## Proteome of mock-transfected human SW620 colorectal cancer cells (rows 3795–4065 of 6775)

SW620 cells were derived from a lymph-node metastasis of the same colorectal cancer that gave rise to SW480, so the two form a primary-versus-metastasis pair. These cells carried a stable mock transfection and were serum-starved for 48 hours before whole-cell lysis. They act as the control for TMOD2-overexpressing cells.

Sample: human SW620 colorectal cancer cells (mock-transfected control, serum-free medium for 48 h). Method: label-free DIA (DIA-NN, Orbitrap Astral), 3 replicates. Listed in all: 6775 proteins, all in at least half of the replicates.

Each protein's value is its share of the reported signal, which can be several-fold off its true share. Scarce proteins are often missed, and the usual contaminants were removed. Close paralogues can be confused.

OTUD4 (OTU domain-containing protein 4): 25 ppm; MFSD1 (Lysosomal dipeptide transporter MFSD1): 25 ppm; TRAF2 (TNF receptor-associated factor 2): 25 ppm; DNTTIP2 (Deoxynucleotidyltransferase terminal-interacting protein 2): 25 ppm; DHX57 (Putative ATP-dependent RNA helicase DHX57): 25 ppm; PANK4 (4'-phosphopantetheine phosphatase): 25 ppm; ARHGEF5 (Rho guanine nucleotide exchange factor 5): 25 ppm; YTHDC2 (3'-5' RNA helicase YTHDC2): 25 ppm; ASDURF (ASNSD1 upstream open reading frame protein): 25 ppm; CCNT1 (Cyclin-T1): 25 ppm; TUBGCP4 (Gamma-tubulin complex component 4): 25 ppm; TRAPPC12 (Trafficking protein particle complex subunit 12): 25 ppm; SNX17 (Sorting nexin-17): 25 ppm; GTPBP3 (5-taurinomethyluridine-[tRNA] synthase subunit GTPB3, mitochondrial): 25 ppm; TBC1D22A (TBC1 domain family member 22A): 25 ppm; TMX4 (Thioredoxin-related transmembrane protein 4): 25 ppm; DPAGT1 (UDP-N-acetylglucosamine--dolichyl-phosphate N-acetylglucosaminephosphotransferase): 25 ppm; PANK2 (Pantothenate kinase 2, mitochondrial): 25 ppm; ATM (Serine-protein kinase ATM): 25 ppm; MAP4K5 (Mitogen-activated protein kinase kinase kinase kinase 5): 25 ppm; ETFRF1 (Electron transfer flavoprotein regulatory factor 1): 25 ppm; FAM111B (Serine protease FAM111B): 25 ppm; ADAP1 (Arf-GAP with dual PH domain-containing protein 1): 25 ppm; DTL (Denticleless protein homolog): 25 ppm; SREK1 (Splicing regulatory glutamine/lysine-rich protein 1): 25 ppm; BAG3 (BAG family molecular chaperone regulator 3): 25 ppm.
CDC42BPA (Serine/threonine-protein kinase MRCK alpha): 25 ppm; DAGLB (Diacylglycerol lipase-beta): 24 ppm; COG7 (Conserved oligomeric Golgi complex subunit 7): 24 ppm; MYD88 (Myeloid differentiation primary response protein MyD88): 24 ppm; AURKA (Aurora kinase A): 24 ppm; ATG5 (Autophagy protein 5): 24 ppm; TIA1 (Cytotoxic granule associated RNA binding protein TIA1): 24 ppm; LDB1 (LIM domain-binding protein 1): 24 ppm; TENT4B (Terminal nucleotidyltransferase 4B): 24 ppm; WIZ (Protein Wiz): 24 ppm; WAC (WW domain-containing adapter protein with coiled-coil): 24 ppm; ABT1 (Activator of basal transcription 1): 24 ppm; ISOC2 (Isochorismatase domain-containing protein 2): 24 ppm; CCDC93 (Coiled-coil domain-containing protein 93): 24 ppm; DDX11 (ATP-dependent DNA helicase DDX11): 24 ppm; TTC5 (Tetratricopeptide repeat protein 5): 24 ppm; ELMO2 (Engulfment and cell motility protein 2): 24 ppm; MYPN (Myopalladin): 24 ppm; GNPDA2 (Glucosamine-6-phosphate deaminase 2): 24 ppm; DHRS11 (Dehydrogenase/reductase SDR family member 11): 24 ppm; PTRH1 (Peptidyl-tRNA hydrolase): 24 ppm; LRRC8A (Volume-regulated anion channel subunit LRRC8A): 24 ppm; ARRB1 (Beta-arrestin-1): 24 ppm; BAD (Bcl2-associated agonist of cell death): 24 ppm; WDR82 (WD repeat-containing protein 82): 24 ppm; NUCKS1 (Nuclear ubiquitous casein and cyclin-dependent kinase substrate 1): 24 ppm.
SLC35F2 (Solute carrier family 35 member F2): 24 ppm; PPP2R5C (Serine/threonine-protein phosphatase 2A 56 kDa regulatory subunit gamma isoform): 24 ppm; SELENOS (Selenoprotein S): 24 ppm; GOLM1 (Golgi membrane protein 1): 24 ppm; PCF11 (Pre-mRNA cleavage complex 2 protein Pcf11): 24 ppm; RCOR3 (REST corepressor 3): 24 ppm; AP1G2 (AP-1 complex subunit gamma-like 2): 24 ppm; OPTN (Optineurin): 24 ppm; PRKD3 (Serine/threonine-protein kinase D3): 24 ppm; CLSPN (Claspin): 24 ppm; SMAD5 (Mothers against decapentaplegic homolog 5): 24 ppm; FAM20B (Glycosaminoglycan xylosylkinase): 24 ppm; BRD2 (Bromodomain-containing protein 2): 24 ppm; NMNAT3 (Nicotinamide/nicotinic acid mononucleotide adenylyltransferase 3): 24 ppm; CEMIP (Cell migration-inducing and hyaluronan-binding protein): 24 ppm; RRP36 (Ribosomal RNA processing protein 36 homolog): 24 ppm; RSBN1L (Lysine-specific demethylase RSBN1L): 24 ppm; SUN1 (SUN domain-containing protein 1): 24 ppm; FADS1 (Acyl-CoA (8-3)-desaturase): 24 ppm; RCOR1 (REST corepressor 1): 24 ppm; FANCI (Fanconi anemia group I protein): 24 ppm; B3GNT3 (N-acetyllactosaminide beta-1,3-N-acetylglucosaminyltransferase 3): 24 ppm; RPS6KB2 (Ribosomal protein S6 kinase beta-2): 24 ppm; DST (Dystonin): 24 ppm; VIRMA (Protein virilizer homolog): 24 ppm; MLYCD (Malonyl-CoA decarboxylase, mitochondrial): 24 ppm.
PIK3R1 (Phosphatidylinositol 3-kinase regulatory subunit alpha): 24 ppm; RPRD2 (Regulation of nuclear pre-mRNA domain-containing protein 2): 24 ppm; ZC3H7B (Zinc finger CCCH domain-containing protein 7B): 24 ppm; CCNB2 (G2/mitotic-specific cyclin-B2): 24 ppm; RANBP9 (Ran-binding protein 9): 24 ppm; ANKRD52 (Serine/threonine-protein phosphatase 6 regulatory ankyrin repeat subunit C): 24 ppm; ARFGAP3 (ADP-ribosylation factor GTPase-activating protein 3): 24 ppm; STRN4 (Striatin-4): 24 ppm; PPP6R1 (Serine/threonine-protein phosphatase 6 regulatory subunit 1): 24 ppm; PLEKHA7 (Pleckstrin homology domain-containing family A member 7): 24 ppm; PIK3R4 (Phosphoinositide 3-kinase regulatory subunit 4): 24 ppm; RPUSD4 (Pseudouridylate synthase RPUSD4, mitochondrial): 24 ppm; PDCL (Phosducin-like protein): 24 ppm; SMARCD1 (SWI/SNF-related matrix-associated actin-dependent regulator of chromatin subfamily D member 1): 24 ppm; C17orf75 (Protein Njmu-R1): 24 ppm; PSME4 (Proteasome activator complex subunit 4): 23 ppm; DNAJC13 (DnaJ homolog subfamily C member 13): 23 ppm; WDR45B (WD repeat domain phosphoinositide-interacting protein 3): 23 ppm; MAK16 (Protein MAK16 homolog): 23 ppm; TBC1D23 (TBC1 domain family member 23): 23 ppm; CARNMT1 (Carnosine N-methyltransferase): 23 ppm; TRIOBP (TRIO and F-actin-binding protein): 23 ppm; PLCD3 (1-phosphatidylinositol 4,5-bisphosphate phosphodiesterase delta-3): 23 ppm; UFM1 (Ubiquitin-fold modifier 1): 23 ppm; PPT2 (Lysosomal thioesterase PPT2): 23 ppm; NPRL2 (GATOR1 complex protein NPRL2): 23 ppm.
METTL3 (N(6)-adenosine-methyltransferase catalytic subunit METTL3): 23 ppm; DUS1L (tRNA-dihydrouridine(16/17) synthase [NAD(P)(+)]-like): 23 ppm; SAP130 (Histone deacetylase complex subunit SAP130): 23 ppm; BIRC2 (Baculoviral IAP repeat-containing protein 2): 23 ppm; SLC9A1 (Sodium/hydrogen exchanger 1): 23 ppm; AKAP9 (A-kinase anchor protein 9): 23 ppm; CCS (Copper chaperone for superoxide dismutase): 23 ppm; WDR76 (WD repeat-containing protein 76): 23 ppm; HPS6 (BLOC-2 complex member HPS6): 23 ppm; SYNE2 (Nesprin-2): 23 ppm; C1GALT1C1 (C1GALT1-specific chaperone 1): 23 ppm; RBPJ (Recombining binding protein suppressor of hairless): 23 ppm; NCBP2AS2 (Protein NCBP2AS2): 23 ppm; COA1 (Cytochrome c oxidase assembly factor 1 homolog): 23 ppm; ACTG2 (Actin, gamma-enteric smooth muscle): 23 ppm; AP4E1 (AP-4 complex subunit epsilon-1): 23 ppm; CDC45 (Cell division control protein 45 homolog): 23 ppm; DCTPP1 (dCTP pyrophosphatase 1): 23 ppm; LPXN (Leupaxin): 23 ppm; VAMP3 (Vesicle-associated membrane protein 3): 23 ppm; SMYD3 (Histone-lysine N-methyltransferase SMYD3): 23 ppm; GMEB2 (Glucocorticoid modulatory element-binding protein 2): 23 ppm; TCF25 (Ribosome quality control complex subunit TCF25): 23 ppm; PTCD1 (Pentatricopeptide repeat-containing protein 1, mitochondrial): 23 ppm; UBR2 (E3 ubiquitin-protein ligase UBR2): 23 ppm; RUNX3 (Runt-related transcription factor 3): 23 ppm.
MAOA (Amine oxidase [flavin-containing] A): 23 ppm, seen in 2 of 3; EXT2 (Exostosin-2): 23 ppm; ZMYM2 (Zinc finger MYM-type protein 2): 23 ppm; TTF2 (Transcription termination factor 2): 23 ppm; GPALPP1 (GPALPP motifs-containing protein 1): 23 ppm; PARL (Presenilin-associated rhomboid-like protein, mitochondrial): 23 ppm; POM121C (Nuclear envelope pore membrane protein POM 121C): 23 ppm; HMMR (Hyaluronan mediated motility receptor): 23 ppm; SPTLC2 (Serine palmitoyltransferase 2): 23 ppm; NUB1 (NEDD8 ultimate buster 1): 23 ppm; ZFYVE16 (Zinc finger FYVE domain-containing protein 16): 23 ppm; UBR1 (E3 ubiquitin-protein ligase UBR1): 23 ppm; ALG9 (Alpha-1,2-mannosyltransferase ALG9): 23 ppm; PARP4 (Protein mono-ADP-ribosyltransferase PARP4): 23 ppm; RFX1 (MHC class II regulatory factor RFX1): 23 ppm; TNS4 (Tensin-4): 23 ppm; MB21D2 (Nucleotidyltransferase MB21D2): 23 ppm; ME3 (NADP-dependent malic enzyme, mitochondrial): 23 ppm; SETD3 (Actin-histidine N-methyltransferase): 23 ppm; TTK (Dual specificity protein kinase TTK): 23 ppm; TRIM4 (E3 ubiquitin-protein ligase TRIM4): 23 ppm; SRFBP1 (Serum response factor-binding protein 1): 23 ppm; TMEM205 (Transmembrane protein 205): 23 ppm; ROBO1 (Roundabout homolog 1): 23 ppm; TIMELESS (Protein timeless homolog): 23 ppm; CBX2 (Chromobox protein homolog 2): 23 ppm.
SLC25A6 (ADP/ATP translocase 3): 23 ppm; TAF6L (TAF6-like RNA polymerase II p300/CBP-associated factor-associated factor 65 kDa subunit 6L): 23 ppm; CFL2 (Cofilin-2): 23 ppm; COX15 (Heme A synthase COX15): 23 ppm; GLTP (Glycolipid transfer protein): 23 ppm; UQCC3 (Ubiquinol-cytochrome-c reductase complex assembly factor 3): 23 ppm; SYVN1 (E3 ubiquitin-protein ligase synoviolin): 23 ppm; OSTM1 (Osteopetrosis-associated transmembrane protein 1): 23 ppm; FBXO45 (F-box/SPRY domain-containing protein 1): 23 ppm; RIOK3 (Serine/threonine-protein kinase RIO3): 23 ppm; LGALS8 (Galectin-8): 23 ppm; RIC8B (Chaperone Ric-8B): 23 ppm; PHF10 (PHD finger protein 10): 23 ppm; DSCC1 (Sister chromatid cohesion protein DCC1): 22 ppm; C1orf198 (Uncharacterized protein C1orf198): 22 ppm; IRF2BPL (Probable E3 ubiquitin-protein ligase IRF2BPL): 22 ppm; UBE2J1 (Ubiquitin-conjugating enzyme E2 J1): 22 ppm; CIR1 (Corepressor interacting with RBPJ 1): 22 ppm; UTP15 (U3 small nucleolar RNA-associated protein 15 homolog): 22 ppm; LRATD2 (Protein LRATD2): 22 ppm; MOCS3 (Adenylyltransferase and sulfurtransferase MOCS3): 22 ppm; INTS6 (Integrator complex subunit 6): 22 ppm; CAMK2G (Calcium/calmodulin-dependent protein kinase type II subunit gamma): 22 ppm; TBL3 (Transducin beta-like protein 3): 22 ppm; HERC1 (Probable E3 ubiquitin-protein ligase HERC1): 22 ppm; DAZAP1 (DAZ-associated protein 1): 22 ppm.
THEM4 (Acyl-coenzyme A thioesterase THEM4): 22 ppm; GOLGA4 (Golgin subfamily A member 4): 22 ppm; PDZD11 (PDZ domain-containing protein 11): 22 ppm; USP13 (Ubiquitin carboxyl-terminal hydrolase 13): 22 ppm; SMARCA1 (SWI/SNF-related matrix-associated actin-dependent regulator of chromatin subfamily A member 1): 22 ppm; COBL (Protein cordon-bleu): 22 ppm; COG5 (Conserved oligomeric Golgi complex subunit 5): 22 ppm; FERMT2 (Fermitin family homolog 2): 22 ppm; DPH5 (Diphthine methyl ester synthase): 22 ppm; TRMT1L (tRNA (guanine(27)-N(2))-dimethyltransferase): 22 ppm; ABL2 (Tyrosine-protein kinase ABL2): 22 ppm; CPSF4 (Cleavage and polyadenylation specificity factor subunit 4): 22 ppm; RBCK1 (RanBP-type and C3HC4-type zinc finger-containing protein 1): 22 ppm; MVK (Mevalonate kinase): 22 ppm; APPL2 (DCC-interacting protein 13-beta): 22 ppm; SSU72 (RNA polymerase II subunit A C-terminal domain phosphatase SSU72): 22 ppm; EYA3 (Protein phosphatase EYA3): 22 ppm; TTI1 (TELO2-interacting protein 1 homolog): 22 ppm; TRMU (Mitochondrial tRNA-specific 2-thiouridylase 1): 22 ppm; BPTF (Nucleosome-remodeling factor subunit BPTF): 22 ppm; RARS2 (Probable arginine--tRNA ligase, mitochondrial): 22 ppm; OCRL (Inositol polyphosphate 5-phosphatase OCRL): 22 ppm; CYP20A1 (Cytochrome P450 20A1): 22 ppm; IRS2 (Insulin receptor substrate 2): 22 ppm; IRAK1 (Interleukin-1 receptor-associated kinase 1): 22 ppm; SDSL (Serine dehydratase-like): 22 ppm.
PRIM2 (DNA primase large subunit): 22 ppm; PCIF1 (mRNA (2'-O-methyladenosine-N(6)-)-methyltransferase): 22 ppm; SIRT1 (NAD-dependent protein deacetylase sirtuin-1): 22 ppm; MRRF (Ribosome-recycling factor, mitochondrial): 22 ppm; GOLGA5 (Golgin subfamily A member 5): 22 ppm; FUT4 (Alpha-(1,3)-fucosyltransferase 4): 22 ppm; DTNB (Dystrobrevin beta): 22 ppm; NRM (Nurim): 22 ppm; LRRC8D (Volume-regulated anion channel subunit LRRC8D): 22 ppm; LYRM7 (Complex III assembly factor LYRM7): 22 ppm; NUSAP1 (Nucleolar and spindle-associated protein 1): 22 ppm; ACTR10 (Actin-related protein 10): 22 ppm; PRMT7 (Protein arginine N-methyltransferase 7): 22 ppm; POLR2E (DNA-directed RNA polymerases I, II, and III subunit RPABC1): 22 ppm; PDP2 ([Pyruvate dehydrogenase [acetyl-transferring]]-phosphatase 2, mitochondrial): 22 ppm; CRELD2 (Protein disulfide isomerase CRELD2): 22 ppm; NARF (Nuclear prelamin A recognition factor): 22 ppm; APTX (Aprataxin): 22 ppm; CBS (Cystathionine beta-synthase): 22 ppm; ATP9A (Probable phospholipid-transporting ATPase IIA): 22 ppm; RIPK2 (Receptor-interacting serine/threonine-protein kinase 2): 22 ppm; MMUT (Methylmalonyl-CoA mutase, mitochondrial): 22 ppm; RTN4IP1 (NAD(P)H oxidoreductase RTN4IP1, mitochondrial): 22 ppm; GALNT1 (Polypeptide N-acetylgalactosaminyltransferase 1): 22 ppm; HMBS (Porphobilinogen deaminase): 22 ppm; MARK3 (MAP/microtubule affinity-regulating kinase 3): 22 ppm.
FBXO7 (F-box only protein 7): 22 ppm; SH3BP4 (SH3 domain-binding protein 4): 22 ppm; ECE1 (Endothelin-converting enzyme 1): 22 ppm; PYCR3 (Pyrroline-5-carboxylate reductase 3): 22 ppm; PRPF39 (Pre-mRNA-processing factor 39): 22 ppm; DHCR24 (Delta(24)-sterol reductase): 22 ppm; PPP1R26 (Protein phosphatase 1 regulatory subunit 26): 22 ppm; KHDC4 (KH homology domain-containing protein 4): 22 ppm; NKIRAS2 (NF-kappa-B inhibitor-interacting Ras-like protein 2): 22 ppm; ZBTB33 (Transcriptional regulator Kaiso): 22 ppm; OBI1 (ORC ubiquitin ligase 1): 22 ppm; STK11IP (Serine/threonine-protein kinase 11-interacting protein): 22 ppm; KIF1C (Kinesin-like protein KIF1C): 22 ppm; MAP3K20 (Mitogen-activated protein kinase kinase kinase 20): 22 ppm; SLC11A2 (Natural resistance-associated macrophage protein 2): 22 ppm; TBC1D9B (TBC1 domain family member 9B): 22 ppm; CSTF2T (Cleavage stimulation factor subunit 2 tau variant): 22 ppm; MAN1A1 (Mannosyl-oligosaccharide 1,2-alpha-mannosidase IA): 22 ppm; LZTFL1 (Leucine zipper transcription factor-like protein 1): 22 ppm; ACSL1 (Long-chain-fatty-acid--CoA ligase 1): 22 ppm; SRPK2 (SRSF protein kinase 2): 22 ppm; PHKA2 (Phosphorylase b kinase regulatory subunit alpha, liver isoform): 22 ppm; POLE (DNA polymerase epsilon catalytic subunit A): 22 ppm; FBLIM1 (Filamin-binding LIM protein 1): 22 ppm; TRUB2 (Pseudouridylate synthase TRUB2, mitochondrial): 22 ppm; CLK3 (Dual specificity protein kinase CLK3): 21 ppm.
CYTH2 (Cytohesin-2): 21 ppm; GRN (Progranulin): 21 ppm; MCF2L (Guanine nucleotide exchange factor DBS): 21 ppm; ENO3 (Beta-enolase): 21 ppm; C4A/C4B (Complement C4-A): 21 ppm; MACO1 (Macoilin): 21 ppm; PPP1R9B (Neurabin-2): 21 ppm; CASP7 (Caspase-7): 21 ppm; SPECC1L (Cytospin-A): 21 ppm; ALMS1 (Centrosome-associated protein ALMS1): 21 ppm; MICU1 (Calcium uptake protein 1, mitochondrial): 21 ppm.